# ppp2r5d (Protein phosphatase 2, regulatory subunit B, delta) in Danio rerio [B8A558]

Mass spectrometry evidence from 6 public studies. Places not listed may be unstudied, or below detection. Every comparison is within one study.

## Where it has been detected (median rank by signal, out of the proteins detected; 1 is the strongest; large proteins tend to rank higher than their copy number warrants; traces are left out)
eye [no. 920 of 2700 (1 study)]
larva [no. 2400 of 6000 (1 study)]
PAC2 cells [no. 3000 of 6400 (1 study)]
larval trunk [no. 3000 of 5700 (1 study)]
ventricle [no. 2800 of 5000 (1 study)]
liver [no. 3100 of 5200 (1 study)]
atrium [no. 3400 of 5300 (1 study)]